Title: CELE_F09C8.1 – Triacylglycerol lipase in Caenorhabditis elegans [O01300]

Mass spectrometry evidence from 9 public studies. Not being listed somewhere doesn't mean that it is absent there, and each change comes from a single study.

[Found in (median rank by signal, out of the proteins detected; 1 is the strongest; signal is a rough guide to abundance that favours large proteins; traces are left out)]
- intestine — no. 780 of 1800 (1 study)
- young adult — no. 2400 of 5200 (2 studies, 2400 to 2500)
- whole body — no. 2500 of 4900 (2 studies, 1700 to 3200)
- whole animal — no. 3100 of 5200 (2 studies, 2500 to 3600)

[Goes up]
- glo-1(zu391) mutant vs wild type, in intestine dissected from single adult Caenorhabditis elegans: quantified only in glo-1 mutant (n=6)
- UV-B (60 mJ/cm2, 6 h) vs mock treatment, in whole L1 larvae of Caenorhabditis elegans (wild type N2): 1.6-fold (n=5)
- UV-B (60 mJ/cm2, 6 h) vs mock treatment, in whole L1 larvae of Caenorhabditis elegans lin-52(n771) mutants: 2-fold (n=5)

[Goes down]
- adult day 10 vs adult day 5, in single whole adult Caenorhabditis elegans worms: 2.5-fold (n=10)
- day 15 vs day 1 of adulthood, wild type, in whole adult C. elegans worms: 2-fold (n=4)
- ncl-1 RNAi vs control RNAi at adult day 2, in whole adult Caenorhabditis elegans worms fed E. coli HT115: 2.4-fold (n=5)

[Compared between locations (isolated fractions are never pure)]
- gonad vs intestine, in Caenorhabditis elegans: quantified only in intestine (n=3)